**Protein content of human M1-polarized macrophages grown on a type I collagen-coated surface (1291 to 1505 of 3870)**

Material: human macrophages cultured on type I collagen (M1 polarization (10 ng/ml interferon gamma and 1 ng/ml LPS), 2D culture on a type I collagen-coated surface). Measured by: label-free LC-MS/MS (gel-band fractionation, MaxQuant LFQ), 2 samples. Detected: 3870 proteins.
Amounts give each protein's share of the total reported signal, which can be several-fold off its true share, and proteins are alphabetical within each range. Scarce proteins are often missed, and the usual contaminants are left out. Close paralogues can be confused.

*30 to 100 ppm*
  AAK1, AP2-associated protein kinase 1
  ACADS, Short-chain specific acyl-CoA dehydrogenase, mitochondrial
  ACBD3, Golgi resident protein GCP60
  ACIN1, Apoptotic chromatin condensation inducer in the nucleus
  ACOX1, Acyl-coenzyme A oxidase
  ADPRS, ADP-ribosylhydrolase ARH3
  ADSL, Adenylosuccinate lyase
  AFG3L2, Mitochondrial inner membrane m-AAA protease component AFG3L2
  AGFG1, Arf-GAP domain and FG repeat-containing protein 1
  AHSA1, Activator of 90 kDa heat shock protein ATPase homolog 1
  AIMP2, Aminoacyl tRNA synthase complex-interacting multifunctional protein 2
  AIP, peptidylprolyl isomerase
  AKAP13, A-kinase anchor protein 13
  ALYREF, THO complex subunit 4
  ANKRD44, Serine/threonine-protein phosphatase 6 regulatory ankyrin repeat subunit B
  APBB1IP, Amyloid beta A4 precursor protein-binding family B member 1-interacting protein
  APCS, Serum amyloid P-component
  APPL1, DCC-interacting protein 13-alpha
  ARF5, ADP-ribosylation factor 5
  ARRB2, Beta-arrestin-2
  ASAP1, Arf-GAP with SH3 domain, ANK repeat and PH domain-containing protein 1
  ATP6AP1, V-type proton ATPase subunit S1
  B4DPV7, Cysteine--tRNA ligase, cytoplasmic
  BIN2, Bridging integrator 2
  BOLA2, BolA-like protein 2
  BTK, Tyrosine-protein kinase BTK
  C4A, Complement C4-A
  CCDC22, Coiled-coil domain-containing protein 22
  CD48, CD48 antigen
  CD63, CD63 antigen
  CD82, CD82 antigen
  CD84, SLAM family member 5
  CD9, CD9 antigen
  CDS2, Phosphatidate cytidylyltransferase 2
  CEP170, Centrosomal protein of 170 kDa
  CKB, Creatine kinase B-type
  CLCC1, Chloride channel CLIC-like protein 1
  CLIC2, Chloride intracellular channel protein 2
  CMTM6, CKLF-like MARVEL transmembrane domain-containing protein 6
  COMMD3, COMM domain-containing protein 3
  COMMD9, COMM domain-containing protein 9
  COPS8, COP9 signalosome complex subunit 8
  CREG1, Protein CREG1
  CRYBG1, Beta/gamma crystallin domain-containing protein 1
  CRYZ, Quinone oxidoreductase
  CUTA, Protein CutA
  DDX6, Probable ATP-dependent RNA helicase DDX6
  DHRS9, Dehydrogenase/reductase SDR family member 9
  DNAJB11, DnaJ homolog subfamily B member 11
  DNPEP, Aspartyl aminopeptidase
  DTX3L, E3 ubiquitin-protein ligase DTX3L
  DUSP23, Dual specificity protein phosphatase 23
  ECHDC1, Ethylmalonyl-CoA decarboxylase
  EIF1AY, Eukaryotic translation initiation factor 1A, Y-chromosomal
  EIF4E, Eukaryotic translation initiation factor 4E
  ELMO1, Engulfment and cell motility protein 1
  ELOB, Elongin-B
  ENOPH1, Enolase-phosphatase E1
  EWSR1, RNA-binding protein EWS
  FBL, rRNA 2'-O-methyltransferase fibrillarin
  FCHO2, F-BAR domain only protein 2
  FGR, Tyrosine-protein kinase Fgr
  FKBP3, Peptidyl-prolyl cis-trans isomerase FKBP3
  FLOT1, Flotillin-1
  FNBP1, Formin-binding protein 1
  G3BP1, Ras GTPase-activating protein-binding protein 1
  GALE, UDP-glucose 4-epimerase
  GBP4, Guanylate-binding protein 4
  GNA13, Guanine nucleotide-binding protein subunit alpha-13
  GOLGA4, Golgin subfamily A member 4
  GOLPH3, Golgi phosphoprotein 3
  GRIPAP1, GRIP1-associated protein 1
  HACD3, Very-long-chain (3R)-3-hydroxyacyl-CoA dehydratase 3
  HAGH, Hydroxyacylglutathione hydrolase, mitochondrial
  HARS1, Histidine--tRNA ligase, cytoplasmic
  HIBADH, 3-hydroxyisobutyrate dehydrogenase, mitochondrial
  HIGD1A, HIG1 domain family member 1A, mitochondrial
  HLA-DMB, HLA class II histocompatibility antigen, DM beta chain
  HLA-DPA1, HLA class II histocompatibility antigen, DP alpha 1 chain
  HMGB2, High mobility group protein B2
  HP1BP3, Heterochromatin protein 1-binding protein 3
  IDE, Insulin-degrading enzyme
  IFI35, Interferon-induced 35 kDa protein
  IFIH1, Interferon-induced helicase C domain-containing protein 1
  IL16, Pro-interleukin-16
  ILK, Scaffold protein ILK
  IMPA1, Inositol monophosphatase 1
  ISG20, Interferon-stimulated gene 20 kDa protein
  ITSN2, Intersectin-2
  LCP2, Lymphocyte cytosolic protein 2
  LILRB4, Leukocyte immunoglobulin like receptor B4
  LMNB2, Lamin-B2
  LNPEP, Leucyl-cystinyl aminopeptidase
  LSM2, U6 snRNA-associated Sm-like protein LSm2
  LSM8, U6 snRNA-associated Sm-like protein LSm8
  MANBA, Beta-mannosidase
  MAP2K1, Dual specificity mitogen-activated protein kinase kinase 1
  MAT2A, S-adenosylmethionine synthase isoform type-2
  MAT2B, Methionine adenosyltransferase 2 subunit beta
  MYL1/MYL3, Myosin light chain 1/3, skeletal muscle isoform
  NAGA, Alpha-N-acetylgalactosaminidase
  NAP1L1, Nucleosome assembly protein 1-like 1
  NPLOC4, Nuclear protein localization protein 4 homolog
  NQO1, NAD(P)H dehydrogenase [quinone] 1
  OGFR, Opioid growth factor receptor
  OLA1, Obg-like ATPase 1
  OSTC, Oligosaccharyltransferase complex subunit OSTC
  OXSR1, Serine/threonine-protein kinase OSR1
  PAPSS1, Bifunctional 3'-phosphoadenosine 5'-phosphosulfate synthase 1
  PARP1, Poly [ADP-ribose] polymerase 1
  PARP14, Protein mono-ADP-ribosyltransferase PARP14
  PARP4, Protein mono-ADP-ribosyltransferase PARP4
  PCBD1, Pterin-4-alpha-carbinolamine dehydratase
  PCMT1, Protein-L-isoaspartate(D-aspartate) O-methyltransferase
  PDCD10, Programmed cell death protein 10
  PDLIM5, PDZ and LIM domain protein 5
  PHPT1, 14 kDa phosphohistidine phosphatase
  PIK3AP1, Phosphoinositide 3-kinase adapter protein 1
  PIN1, Peptidyl-prolyl cis-trans isomerase NIMA-interacting 1
  PIP4K2A, Phosphatidylinositol 5-phosphate 4-kinase type-2 alpha
  PLBD2, Putative phospholipase B-like 2
  PLCB2, 1-phosphatidylinositol 4,5-bisphosphate phosphodiesterase beta-2
  PLGRKT, Plasminogen receptor (KT)
  PLIN2, Perilipin-2
  PPP1R12A, Protein phosphatase 1 regulatory subunit 12A
  PPP1R9B, Neurabin-2
  PPP2R2A, Serine/threonine-protein phosphatase 2A 55 kDa regulatory subunit B alpha isoform
  PRAM1, PML-RARA-regulated adapter molecule 1
  PRKACA, cAMP-dependent protein kinase catalytic subunit alpha
  PRKACB, cAMP-dependent protein kinase catalytic subunit beta
  PRMT1, Protein arginine N-methyltransferase 1
  PRPSAP1, Phosphoribosyl pyrophosphate synthase-associated protein 1
  PSMB5, Proteasome subunit beta type-5
  PSMD14, 26S proteasome non-ATPase regulatory subunit 14
  PTPN23, Tyrosine-protein phosphatase non-receptor type 23
  Q86U75
  RAB12, Ras-related protein Rab-12
  RAB4B, Ras-related protein Rab-4B
  RAB5B, Ras-related protein Rab-5B
  RBBP4, Histone-binding protein RBBP4
  RBM14, RNA-binding protein 14
  RELB, Transcription factor RelB
  RFTN1, Raftlin
  RPL36AL/RPL36A, Ribosomal protein eL42-like
  RPS6KA1, Ribosomal protein S6 kinase alpha-1
  RRAS, Ras-related protein R-Ras
  RTN1, Reticulon-1
  RUVBL1, RuvB-like 1
  S100A10, Protein S100-A10
  SACM1L, Phosphatidylinositol-3-phosphatase SAC1
  SAMD9L, Sterile alpha motif domain-containing protein 9-like
  SAMM50, Sorting and assembly machinery component 50 homolog
  SARNP, SAP domain-containing ribonucleoprotein
  SART3, Spliceosome associated factor 3, U4/U6 recycling protein
  SCAMP3, Secretory carrier-associated membrane protein 3
  SCFD1, Sec1 family domain-containing protein 1
  SEC16A, Protein transport protein Sec16A
  SEC23IP, SEC23-interacting protein
  SEC61G, Protein transport protein Sec61 subunit gamma
  SERPINA3, Alpha-1-antichymotrypsin
  SH3KBP1, SH3 domain-containing kinase-binding protein 1
  SIGLEC9, Sialic acid-binding Ig-like lectin 9
  SIPA1, Signal-induced proliferation-associated protein 1
  SLC27A1, Long-chain fatty acid transport protein 1
  SLK, STE20-like serine/threonine-protein kinase
  SMARCC2, SWI/SNF complex subunit SMARCC2
  SNRPA1, U2 small nuclear ribonucleoprotein A'
  SNX12, Sorting nexin-12
  SNX27, Sorting nexin-27
  SNX9, Sorting nexin-9
  SPCS1, Signal peptidase complex subunit 1
  SPNS1, Protein spinster homolog 1
  SPPL2A, Signal peptide peptidase-like 2A
  SQSTM1, Sequestosome-1
  SRP9, Signal recognition particle 9 kDa protein
  SRRT, Serrate RNA effector molecule homolog
  SRSF2, Serine/arginine-rich splicing factor 2
  SRSF6, Serine/arginine-rich splicing factor 6
  ST13/ST13P5, Hsc70-interacting protein
  STIM1, Stromal interaction molecule 1
  STMN1, Stathmin
  STOML2, Stomatin-like protein 2, mitochondrial
  STX4, Syntaxin-4
  SUCLA2, Succinate--CoA ligase [ADP-forming] subunit beta, mitochondrial
  SUGT1, Protein SGT1 homolog
  SUPT16H, FACT complex subunit SPT16
  SYNJ1, Synaptojanin-1
  TAOK3, Serine/threonine-protein kinase TAO3
  TBC1D2, TBC1 domain family member 2A
  TLR2, Toll-like receptor 2
  TMED5, Transmembrane emp24 domain-containing protein 5
  TMEM43, Transmembrane protein 43
  TOLLIP, Toll-interacting protein
  TOMM40, Mitochondrial import receptor subunit TOM40 homolog
  TOP1, DNA topoisomerase 1
  TOP2B, DNA topoisomerase 2-beta
  TRA2B, Transformer-2 protein homolog beta
  TRAP1, Heat shock protein 75 kDa, mitochondrial
  TRAPPC3, Trafficking protein particle complex subunit 3
  TRAPPC9, Trafficking protein particle complex subunit 9
  TUBA4A, Tubulin alpha-4A chain
  UBA7, Ubiquitin-like modifier-activating enzyme 7
  UBE2K, Ubiquitin-conjugating enzyme E2 K
  UBE2L6, Ubiquitin/ISG15-conjugating enzyme E2 L6
  UPP1, Uridine phosphorylase 1
  UQCR10, Cytochrome b-c1 complex subunit 9
  USP15, Ubiquitin carboxyl-terminal hydrolase 15
  USP24, Ubiquitin carboxyl-terminal hydrolase 24
  VPS18, Vacuolar protein sorting-associated protein 18 homolog
  VPS4B, Vacuolar protein sorting-associated protein 4B
  WDFY1, WD repeat and FYVE domain-containing protein 1
  WDR81, WD repeat-containing protein 81
  WNK1, Serine/threonine-protein kinase WNK1
  XPO7, Exportin-7
  ZFYVE16, Zinc finger FYVE domain-containing protein 16